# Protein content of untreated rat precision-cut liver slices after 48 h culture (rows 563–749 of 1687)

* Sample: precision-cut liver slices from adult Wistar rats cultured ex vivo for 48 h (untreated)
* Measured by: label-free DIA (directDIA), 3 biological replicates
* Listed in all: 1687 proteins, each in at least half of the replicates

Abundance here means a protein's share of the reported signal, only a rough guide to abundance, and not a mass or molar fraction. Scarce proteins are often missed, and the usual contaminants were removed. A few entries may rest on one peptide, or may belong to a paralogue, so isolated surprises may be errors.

{"gene name": "Icam1", "protein id": "Q00238", "protein": "Intercellular adhesion molecule 1", "abundance (%)": 0.028}
{"gene name": "Ndufa9", "protein id": "Q5BK63", "protein": "NADH dehydrogenase [ubiquinone] 1 alpha subcomplex subunit 9, mitochondrial", "abundance (%)": 0.028}
{"gene name": "Ostc", "protein id": "B0K025", "protein": "Oligosaccharyltransferase complex subunit OSTC", "abundance (%)": 0.027}
{"gene name": "Rpl28", "protein id": "P17702", "protein": "Large ribosomal subunit protein eL28", "abundance (%)": 0.027}
{"gene name": "Slc38a4", "protein id": "Q9EQ25", "protein": "Sodium-coupled neutral amino acid transporter 4", "abundance (%)": 0.027}
{"gene name": "Ctsd", "protein id": "P24268", "protein": "Cathepsin D", "abundance (%)": 0.027}
{"gene name": "Cap1", "protein id": "Q08163", "protein": "Adenylyl cyclase-associated protein 1", "abundance (%)": 0.027}
{"gene name": "Rps10", "protein id": "P63326", "protein": "Small ribosomal subunit protein eS10", "abundance (%)": 0.027}
{"gene name": "Dnajc3", "protein id": "Q9R0T3", "protein": "DnaJ homolog subfamily C member 3", "abundance (%)": 0.027}
{"gene name": "Dstn", "protein id": "Q7M0E3", "protein": "Destrin", "abundance (%)": 0.027}
{"gene name": "Arf4", "protein id": "P61751", "protein": "ADP-ribosylation factor 4", "abundance (%)": 0.027}
{"gene name": "Ap2m1", "protein id": "P84092", "protein": "AP-2 complex subunit mu", "abundance (%)": 0.027}
{"gene name": "Sec14l2", "protein id": "Q99MS0", "protein": "SEC14-like protein 2", "abundance (%)": 0.027}
{"gene name": "Hnrnpa3", "protein id": "Q6URK4", "protein": "Heterogeneous nuclear ribonucleoprotein A3", "abundance (%)": 0.027}
{"gene name": "Tmed5", "protein id": "Q6AXN3", "protein": "Transmembrane emp24 domain-containing protein 5", "abundance (%)": 0.027}
{"gene name": "Anxa4", "protein id": "P55260", "protein": "Annexin A4", "abundance (%)": 0.027}
{"gene name": "Hint1", "protein id": "P62959", "protein": "Adenosine 5'-monophosphoramidase HINT1", "abundance (%)": 0.026}
{"gene name": "Srsf2", "protein id": "Q6PDU1", "protein": "Serine/arginine-rich splicing factor 2", "abundance (%)": 0.026}
{"gene name": "Pafah1b1", "protein id": "P63004", "protein": "Platelet-activating factor acetylhydrolase IB subunit alpha", "abundance (%)": 0.026}
{"gene name": "Gpt", "protein id": "P25409", "protein": "Alanine aminotransferase 1", "abundance (%)": 0.026}
{"gene name": "Adh5", "protein id": "P12711", "protein": "Alcohol dehydrogenase class-3", "abundance (%)": 0.026}
{"gene name": "Pfn1", "protein id": "P62963", "protein": "Profilin-1", "abundance (%)": 0.026}
{"gene name": "Rpl5", "protein id": "P09895", "protein": "Large ribosomal subunit protein uL18", "abundance (%)": 0.026}
{"gene name": "Atp5mg", "protein id": "Q6PDU7", "protein": "ATP synthase F(0) complex subunit g, mitochondrial", "abundance (%)": 0.026}
{"gene name": "Nono", "protein id": "Q5FVM4", "protein": "Non-POU domain-containing octamer-binding protein", "abundance (%)": 0.026}
{"gene name": "B2m", "protein id": "P07151", "protein": "Beta-2-microglobulin", "abundance (%)": 0.026}
{"gene name": "Nup85", "protein id": "Q4QQS8", "protein": "Nuclear pore complex protein Nup85", "abundance (%)": 0.026}
{"gene name": "Cyp3a18", "protein id": "Q64581", "protein": "Cytochrome P450 3A18", "abundance (%)": 0.025}
{"gene name": "Ndufs2", "protein id": "Q641Y2", "protein": "NADH dehydrogenase [ubiquinone] iron-sulfur protein 2, mitochondrial", "abundance (%)": 0.025}
{"gene name": "Mlycd", "protein id": "Q920F5", "protein": "Malonyl-CoA decarboxylase, mitochondrial", "abundance (%)": 0.025}
{"gene name": "Acsf2", "protein id": "Q499N5", "protein": "Medium-chain acyl-CoA ligase ACSF2, mitochondrial", "abundance (%)": 0.025}
{"gene name": "Dars1", "protein id": "P15178", "protein": "Aspartate--tRNA ligase, cytoplasmic", "abundance (%)": 0.025}
{"gene name": "Atic", "protein id": "O35567", "protein": "Bifunctional purine biosynthesis protein ATIC", "abundance (%)": 0.025}
{"gene name": "Psma4", "protein id": "P21670", "protein": "Proteasome subunit alpha type-4", "abundance (%)": 0.025}
{"gene name": "Hnrnpm", "protein id": "Q62826", "protein": "Heterogeneous nuclear ribonucleoprotein M", "abundance (%)": 0.025}
{"gene name": "Me1", "protein id": "P13697", "protein": "NADP-dependent malic enzyme", "abundance (%)": 0.025}
{"gene name": "Nherf1", "protein id": "Q9JJ19", "protein": "Na(+)/H(+) exchange regulatory cofactor NHE-RF1", "abundance (%)": 0.024}
{"gene name": "Ube2n", "protein id": "Q9EQX9", "protein": "Ubiquitin-conjugating enzyme E2 N", "abundance (%)": 0.024}
{"gene name": "Txnl1", "protein id": "Q920J4", "protein": "Thioredoxin-like protein 1", "abundance (%)": 0.024}
{"gene name": "Dync1li1", "protein id": "Q9QXU8", "protein": "Cytoplasmic dynein 1 light intermediate chain 1", "abundance (%)": 0.024}
{"gene name": "Adhfe1", "protein id": "Q4QQW3", "protein": "Hydroxyacid-oxoacid transhydrogenase, mitochondrial", "abundance (%)": 0.024}
{"gene name": "Cndp2", "protein id": "Q6Q0N1", "protein": "Cytosolic non-specific dipeptidase", "abundance (%)": 0.024}
{"gene name": "Uqcrq", "protein id": "Q7TQ16", "protein": "Cytochrome b-c1 complex subunit 8", "abundance (%)": 0.024}
{"gene name": "Arcn1", "protein id": "Q66H80", "protein": "Coatomer subunit delta", "abundance (%)": 0.024}
{"gene name": "Fbl", "protein id": "P22509", "protein": "rRNA 2'-O-methyltransferase fibrillarin", "abundance (%)": 0.024}
{"gene name": "Farsa", "protein id": "Q505J8", "protein": "Phenylalanine--tRNA ligase alpha subunit", "abundance (%)": 0.024}
{"gene name": "Pgls", "protein id": "P85971", "protein": "6-phosphogluconolactonase", "abundance (%)": 0.024}
{"gene name": "Galm", "protein id": "Q66HG4", "protein": "Galactose mutarotase", "abundance (%)": 0.024}
{"gene name": "Tubb2b", "protein id": "Q3KRE8", "protein": "Tubulin beta-2B chain", "abundance (%)": 0.024}
{"gene name": "Copb1", "protein id": "P23514", "protein": "Coatomer subunit beta", "abundance (%)": 0.023}
{"gene name": "Sptan1", "protein id": "P16086", "protein": "Spectrin alpha chain, non-erythrocytic 1", "abundance (%)": 0.023}
{"gene name": "C1qbp", "protein id": "O35796", "protein": "Complement component 1 Q subcomponent-binding protein, mitochondrial", "abundance (%)": 0.023}
{"gene name": "Rap1b", "protein id": "Q62636", "protein": "Ras-related protein Rap-1b", "abundance (%)": 0.023}
{"gene name": "Entpd5", "protein id": "Q6P6S9", "protein": "Ectonucleoside triphosphate diphosphohydrolase 5", "abundance (%)": 0.023}
{"gene name": "Uso1", "protein id": "P41542", "protein": "General vesicular transport factor p115", "abundance (%)": 0.023}
{"gene name": "Acp1", "protein id": "P41498", "protein": "Low molecular weight phosphotyrosine protein phosphatase", "abundance (%)": 0.023}
{"gene name": "D2hgdh", "protein id": "P84850", "protein": "D-2-hydroxyglutarate dehydrogenase, mitochondrial", "abundance (%)": 0.023}
{"gene name": "Eif2s3y", "protein id": "C9WPN6", "protein": "Eukaryotic translation initiation factor 2 subunit 3, Y-linked", "abundance (%)": 0.023}
{"gene name": "Atad3a", "protein id": "Q3KRE0", "protein": "ATPase family AAA domain-containing protein 3A", "abundance (%)": 0.023}
{"gene name": "Nat8", "protein id": "Q9QXT3", "protein": "N-acetyltransferase 8", "abundance (%)": 0.023}
{"gene name": "Prodh2", "protein id": "Q2V057", "protein": "Hydroxyproline dehydrogenase", "abundance (%)": 0.023}
{"gene name": "Dpp3", "protein id": "O55096", "protein": "Dipeptidyl peptidase 3", "abundance (%)": 0.023}
{"gene name": "Mvd", "protein id": "Q62967", "protein": "Diphosphomevalonate decarboxylase", "abundance (%)": 0.023}
{"gene name": "Adrm1", "protein id": "Q9JMB5", "protein": "Proteasomal ubiquitin receptor ADRM1", "abundance (%)": 0.023}
{"gene name": "Gpi", "protein id": "Q6P6V0", "protein": "Glucose-6-phosphate isomerase", "abundance (%)": 0.023}
{"gene name": "Atp5mc1/Atp5mc2/Atp5mc3", "protein id": "Q06645", "protein": "ATP synthase F(0) complex subunit C1, mitochondrial", "abundance (%)": 0.022}
{"gene name": "Fdxr", "protein id": "P56522", "protein": "NADPH:adrenodoxin oxidoreductase, mitochondrial", "abundance (%)": 0.022}
{"gene name": "Txn", "protein id": "P11232", "protein": "Thioredoxin", "abundance (%)": 0.022}
{"gene name": "Cbs", "protein id": "P32232", "protein": "Cystathionine beta-synthase", "abundance (%)": 0.022}
{"gene name": "Rpl30", "protein id": "P62890", "protein": "Large ribosomal subunit protein eL30", "abundance (%)": 0.022}
{"gene name": "Coq6", "protein id": "Q68FU7", "protein": "Ubiquinone biosynthesis monooxygenase COQ6, mitochondrial", "abundance (%)": 0.022}
{"gene name": "Pafah1b3", "protein id": "O35263", "protein": "Platelet-activating factor acetylhydrolase IB subunit alpha1", "abundance (%)": 0.022}
{"gene name": "Upb1", "protein id": "Q03248", "protein": "Beta-ureidopropionase", "abundance (%)": 0.022}
{"gene name": "Lss", "protein id": "P48450", "protein": "Lanosterol synthase", "abundance (%)": 0.022}
{"gene name": "Aldh5a1", "protein id": "P51650", "protein": "Succinate-semialdehyde dehydrogenase, mitochondrial", "abundance (%)": 0.022}
{"gene name": "Hnrnpl", "protein id": "F1LQ48", "protein": "Heterogeneous nuclear ribonucleoprotein L", "abundance (%)": 0.022}
{"gene name": "Rnh1", "protein id": "P29315", "protein": "Ribonuclease inhibitor", "abundance (%)": 0.022}
{"gene name": "Pck1", "protein id": "P07379", "protein": "Phosphoenolpyruvate carboxykinase, cytosolic [GTP]", "abundance (%)": 0.022}
{"gene name": "Tubb2a", "protein id": "P85108", "protein": "Tubulin beta-2A chain", "abundance (%)": 0.022}
{"gene name": "Rpl17", "protein id": "P24049", "protein": "Large ribosomal subunit protein uL22", "abundance (%)": 0.022}
{"gene name": "Tmed10", "protein id": "Q63584", "protein": "Transmembrane emp24 domain-containing protein 10", "abundance (%)": 0.022}
{"gene name": "Ap2b1", "protein id": "P62944", "protein": "AP-2 complex subunit beta", "abundance (%)": 0.022}
{"gene name": "Alad", "protein id": "P06214", "protein": "Delta-aminolevulinic acid dehydratase", "abundance (%)": 0.022}
{"gene name": "Apeh", "protein id": "P13676", "protein": "Acylamino-acid-releasing enzyme", "abundance (%)": 0.022}
{"gene name": "Senp7", "protein id": "D3ZF42", "protein": "Sentrin-specific protease 7", "abundance (%)": 0.022}
{"gene name": "Pcyt2", "protein id": "O88637", "protein": "Ethanolamine-phosphate cytidylyltransferase", "abundance (%)": 0.022}
{"gene name": "Parp1", "protein id": "P27008", "protein": "Poly [ADP-ribose] polymerase 1", "abundance (%)": 0.021}
{"gene name": "Atl3", "protein id": "Q0ZHH6", "protein": "Atlastin-3", "abundance (%)": 0.021}
{"gene name": "Bsg", "protein id": "P26453", "protein": "Basigin", "abundance (%)": 0.021}
{"gene name": "Ubr4", "protein id": "Q2TL32", "protein": "E3 ubiquitin-protein ligase UBR4", "abundance (%)": 0.021}
{"gene name": "Orm1", "protein id": "P02764", "protein": "Alpha-1-acid glycoprotein", "abundance (%)": 0.021}
{"gene name": "Rab5a", "protein id": "M0RC99", "protein": "Ras-related protein Rab-5A", "abundance (%)": 0.021}
{"gene name": "Aco1", "protein id": "Q63270", "protein": "Cytoplasmic aconitate hydratase", "abundance (%)": 0.021}
{"gene name": "Akr1b1", "protein id": "P07943", "protein": "Aldo-keto reductase family 1 member B1", "abundance (%)": 0.021}
{"gene name": "Mug1", "protein id": "Q03626", "protein": "Murinoglobulin-1", "abundance (%)": 0.021}
{"gene name": "Lpcat3", "protein id": "Q5FVN0", "protein": "Lysophospholipid acyltransferase 5", "abundance (%)": 0.021}
{"gene name": "Gne", "protein id": "O35826", "protein": "Bifunctional UDP-N-acetylglucosamine 2-epimerase/N-acetylmannosamine kinase", "abundance (%)": 0.021}
{"gene name": "Lrp1", "protein id": "G3V928", "protein": "Prolow-density lipoprotein receptor-related protein 1", "abundance (%)": 0.02}
{"gene name": "Cdc42", "protein id": "Q8CFN2", "protein": "Cell division control protein 42 homolog", "abundance (%)": 0.02}
{"gene name": "Srprb", "protein id": "Q4FZX7", "protein": "Signal recognition particle receptor subunit beta", "abundance (%)": 0.02}
{"gene name": "Q5U2Q3", "protein id": "Q5U2Q3", "protein": "Ester hydrolase C11orf54 homolog", "abundance (%)": 0.02}
{"gene name": "Psmd11", "protein id": "F1LMZ8", "protein": "26S proteasome non-ATPase regulatory subunit 11", "abundance (%)": 0.02}
{"gene name": "Lgmn", "protein id": "Q9R0J8", "protein": "Legumain", "abundance (%)": 0.02}
{"gene name": "Psmb10", "protein id": "Q4KM35", "protein": "Proteasome subunit beta type-10", "abundance (%)": 0.02}
{"gene name": "Tubb3", "protein id": "Q4QRB4", "protein": "Tubulin beta-3 chain", "abundance (%)": 0.02}
{"gene name": "Vcl", "protein id": "P85972", "protein": "Vinculin", "abundance (%)": 0.02}
{"gene name": "Psmb4", "protein id": "P34067", "protein": "Proteasome subunit beta type-4", "abundance (%)": 0.02}
{"gene name": "Impa1", "protein id": "P97697", "protein": "Inositol monophosphatase 1", "abundance (%)": 0.02}
{"gene name": "Psmc4", "protein id": "Q63570", "protein": "26S proteasome regulatory subunit 6B", "abundance (%)": 0.02}
{"gene name": "Psmc3", "protein id": "Q63569", "protein": "26S proteasome regulatory subunit 6A", "abundance (%)": 0.02}
{"gene name": "Ces1c", "protein id": "P10959", "protein": "Carboxylesterase 1C", "abundance (%)": 0.019}
{"gene name": "Pgam1", "protein id": "P25113", "protein": "Phosphoglycerate mutase 1", "abundance (%)": 0.019}
{"gene name": "Rps23", "protein id": "P62268", "protein": "Small ribosomal subunit protein uS12", "abundance (%)": 0.019}
{"gene name": "Psma1", "protein id": "P18420", "protein": "Proteasome subunit alpha type-1", "abundance (%)": 0.019}
{"gene name": "Mpc1", "protein id": "P63031", "protein": "Mitochondrial pyruvate carrier 1", "abundance (%)": 0.019}
{"gene name": "Psma3", "protein id": "P18422", "protein": "Proteasome subunit alpha type-3", "abundance (%)": 0.019}
{"gene name": "Ddx39b", "protein id": "Q63413", "protein": "Spliceosome RNA helicase Ddx39b", "abundance (%)": 0.019}
{"gene name": "Lamp2", "protein id": "P17046", "protein": "Lysosome-associated membrane glycoprotein 2", "abundance (%)": 0.019}
{"gene name": "Fmo1", "protein id": "P36365", "protein": "Flavin-containing monooxygenase 1", "abundance (%)": 0.019}
{"gene name": "Grpel1", "protein id": "P97576", "protein": "GrpE protein homolog 1, mitochondrial", "abundance (%)": 0.019}
{"gene name": "Psma7", "protein id": "P48004", "protein": "Proteasome subunit alpha type-7", "abundance (%)": 0.019}
{"gene name": "Rps28", "protein id": "P62859", "protein": "Small ribosomal subunit protein eS28", "abundance (%)": 0.019}
{"gene name": "Gdi1", "protein id": "P50398", "protein": "Rab GDP dissociation inhibitor alpha", "abundance (%)": 0.019}
{"gene name": "Ptgr1", "protein id": "P97584", "protein": "Prostaglandin reductase 1", "abundance (%)": 0.019}
{"gene name": "Fdft1", "protein id": "Q02769", "protein": "Squalene synthase", "abundance (%)": 0.019}
{"gene name": "Dhfr", "protein id": "Q920D2", "protein": "Dihydrofolate reductase", "abundance (%)": 0.019}
{"gene name": "Cyp51a1", "protein id": "Q64654", "protein": "Lanosterol 14-alpha demethylase", "abundance (%)": 0.019}
{"gene name": "Psmd13", "protein id": "B0BN93", "protein": "26S proteasome non-ATPase regulatory subunit 13", "abundance (%)": 0.019}
{"gene name": "Ptbp1", "protein id": "Q00438", "protein": "Polypyrimidine tract-binding protein 1", "abundance (%)": 0.019}
{"gene name": "Hibch", "protein id": "Q5XIE6", "protein": "3-hydroxyisobutyryl-CoA hydrolase, mitochondrial", "abundance (%)": 0.019}
{"gene name": "Cox7c", "protein id": "P80432", "protein": "Cytochrome c oxidase subunit 7C, mitochondrial", "abundance (%)": 0.019}
{"gene name": "Psme1", "protein id": "Q63797", "protein": "Proteasome activator complex subunit 1", "abundance (%)": 0.019}
{"gene name": "Hsd17b12", "protein id": "Q6P7R8", "protein": "Very-long-chain 3-oxoacyl-CoA reductase", "abundance (%)": 0.018}
{"gene name": "Elavl1", "protein id": "B5DF91", "protein": "ELAV-like protein 1", "abundance (%)": 0.018}
{"gene name": "Acaca", "protein id": "P11497", "protein": "Acetyl-CoA carboxylase 1", "abundance (%)": 0.018}
{"gene name": "Cyp2a2", "protein id": "P15149", "protein": "Cytochrome P450 2A2", "abundance (%)": 0.018}
{"gene name": "Paics", "protein id": "P51583", "protein": "Bifunctional phosphoribosylaminoimidazole carboxylase/phosphoribosylaminoimidazole succinocarboxamide synthetase", "abundance (%)": 0.018}
{"gene name": "Rab18", "protein id": "Q5EB77", "protein": "Ras-related protein Rab-18", "abundance (%)": 0.018}
{"gene name": "Sigmar1", "protein id": "Q9R0C9", "protein": "Sigma non-opioid intracellular receptor 1", "abundance (%)": 0.018}
{"gene name": "Slc2a2", "protein id": "P12336", "protein": "Solute carrier family 2, facilitated glucose transporter member 2", "abundance (%)": 0.018}
{"gene name": "Srsf6", "protein id": "G3V6S8", "protein": "Serine/arginine-rich splicing factor 6", "abundance (%)": 0.018}
{"gene name": "Idh3a", "protein id": "Q99NA5", "protein": "Isocitrate dehydrogenase [NAD] subunit alpha, mitochondrial", "abundance (%)": 0.018}
{"gene name": "Nudt5", "protein id": "Q6AY63", "protein": "ADP-sugar pyrophosphatase", "abundance (%)": 0.018}
{"gene name": "Ybx1", "protein id": "P62961", "protein": "Y-box-binding protein 1", "abundance (%)": 0.018}
{"gene name": "Eif6", "protein id": "Q3KRD8", "protein": "Eukaryotic translation initiation factor 6", "abundance (%)": 0.018}
{"gene name": "Tm9sf4", "protein id": "Q4KLL4", "protein": "Transmembrane 9 superfamily member 4", "abundance (%)": 0.018}
{"gene name": "Acsm5", "protein id": "Q6AYT9", "protein": "Acyl-coenzyme A synthetase ACSM5, mitochondrial", "abundance (%)": 0.018}
{"gene name": "Rpl27a", "protein id": "P18445", "protein": "Large ribosomal subunit protein uL15", "abundance (%)": 0.018}
{"gene name": "Prmt1", "protein id": "Q63009", "protein": "Protein arginine N-methyltransferase 1", "abundance (%)": 0.018}
{"gene name": "Nudt21", "protein id": "Q4KM65", "protein": "Cleavage and polyadenylation specificity factor subunit 5", "abundance (%)": 0.018}
{"gene name": "Eif3a", "protein id": "Q1JU68", "protein": "Eukaryotic translation initiation factor 3 subunit A", "abundance (%)": 0.018}
{"gene name": "Cyp2c7", "protein id": "P05179", "protein": "Cytochrome P450 2C7", "abundance (%)": 0.017}
{"gene name": "Sigirr", "protein id": "Q4V892", "protein": "Single Ig IL-1-related receptor", "abundance (%)": 0.017}
{"gene name": "Agmo", "protein id": "A0JPQ8", "protein": "Alkylglycerol monooxygenase", "abundance (%)": 0.017}
{"gene name": "Pdcd6ip", "protein id": "Q9QZA2", "protein": "Programmed cell death 6-interacting protein", "abundance (%)": 0.017}
{"gene name": "Copg1", "protein id": "Q4AEF8", "protein": "Coatomer subunit gamma-1", "abundance (%)": 0.017}
{"gene name": "Glod4", "protein id": "Q5I0D1", "protein": "Glyoxalase domain-containing protein 4", "abundance (%)": 0.017}
{"gene name": "Letm1", "protein id": "Q5XIN6", "protein": "Mitochondrial proton/calcium exchanger protein", "abundance (%)": 0.017}
{"gene name": "Cryl1", "protein id": "Q811X6", "protein": "Lambda-crystallin homolog", "abundance (%)": 0.017}
{"gene name": "Anpep", "protein id": "P15684", "protein": "Aminopeptidase N", "abundance (%)": 0.017}
{"gene name": "Rplp1", "protein id": "P19944", "protein": "Large ribosomal subunit protein P1", "abundance (%)": 0.017}
{"gene name": "Nat8f2", "protein id": "P85118", "protein": "N-acetyltransferase family 8 member 2", "abundance (%)": 0.017}
{"gene name": "Anxa2", "protein id": "Q07936", "protein": "Annexin A2", "abundance (%)": 0.017}
{"gene name": "Etf1", "protein id": "Q5U2Q7", "protein": "Eukaryotic peptide chain release factor subunit 1", "abundance (%)": 0.017}
{"gene name": "Cmpk1", "protein id": "Q4KM73", "protein": "UMP-CMP kinase", "abundance (%)": 0.017}
{"gene name": "Abcb11", "protein id": "O70127", "protein": "Bile salt export pump", "abundance (%)": 0.017}
{"gene name": "Rps27l", "protein id": "P24051", "protein": "Small ribosomal subunit protein eS27-like", "abundance (%)": 0.017}
{"gene name": "Pa2g4", "protein id": "Q6AYD3", "protein": "Proliferation-associated protein 2G4", "abundance (%)": 0.017}
{"gene name": "Lasp1", "protein id": "Q99MZ8", "protein": "LIM and SH3 domain protein 1", "abundance (%)": 0.017}
{"gene name": "Cyp4v2", "protein id": "A2RRT9", "protein": "Cytochrome P450 4V2", "abundance (%)": 0.017}
{"gene name": "Hmgcs1", "protein id": "P17425", "protein": "Hydroxymethylglutaryl-CoA synthase, cytoplasmic", "abundance (%)": 0.017}
{"gene name": "Atox1", "protein id": "Q9WUC4", "protein": "Copper transport protein ATOX1", "abundance (%)": 0.017}
{"gene name": "Nln", "protein id": "P42676", "protein": "Neurolysin, mitochondrial", "abundance (%)": 0.017}
{"gene name": "Plbd1", "protein id": "Q5U2V4", "protein": "Phospholipase B-like 1", "abundance (%)": 0.017}
{"gene name": "C4", "protein id": "P08649", "protein": "Complement C4", "abundance (%)": 0.017}
{"gene name": "Spr", "protein id": "P18297", "protein": "Sepiapterin reductase", "abundance (%)": 0.017}
{"gene name": "Npm1", "protein id": "P13084", "protein": "Nucleophosmin", "abundance (%)": 0.017}
{"gene name": "Yars1", "protein id": "Q4KM49", "protein": "Tyrosine--tRNA ligase, cytoplasmic", "abundance (%)": 0.017}
{"gene name": "Cyb5b", "protein id": "P04166", "protein": "Cytochrome b5 type B", "abundance (%)": 0.017}
{"gene name": "P08932", "protein id": "P08932", "protein": "T-kininogen 2", "abundance (%)": 0.017}
{"gene name": "Arpc5", "protein id": "Q4KLF8", "protein": "Actin-related protein 2/3 complex subunit 5", "abundance (%)": 0.017}
{"gene name": "Ehd1", "protein id": "Q641Z6", "protein": "EH domain-containing protein 1", "abundance (%)": 0.017}
{"gene name": "Aprt", "protein id": "P36972", "protein": "Adenine phosphoribosyltransferase", "abundance (%)": 0.017}
{"gene name": "Eif5a", "protein id": "Q3T1J1", "protein": "Eukaryotic translation initiation factor 5A-1", "abundance (%)": 0.017}
{"gene name": "Vars1", "protein id": "Q04462", "protein": "Valine--tRNA ligase", "abundance (%)": 0.017}
{"gene name": "Abcc6", "protein id": "O88269", "protein": "ATP-binding cassette sub-family C member 6", "abundance (%)": 0.016}
{"gene name": "Pigr", "protein id": "P15083", "protein": "Polymeric immunoglobulin receptor", "abundance (%)": 0.016}